## Dmel\CG3907 – GH07226p in Drosophila melanogaster

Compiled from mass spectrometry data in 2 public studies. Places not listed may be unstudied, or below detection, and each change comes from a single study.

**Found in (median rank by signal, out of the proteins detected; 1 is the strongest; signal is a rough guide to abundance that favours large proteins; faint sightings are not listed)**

prepupa  #2600 of 6900 (1 study)
larva  #3400 of 5000 (1 study)

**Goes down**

fat body of third instar Drosophila melanogaster larvae | POLγ exonuclease-deficient mtDNA mutator vs tamas wild-type control | 3.4× (n=4)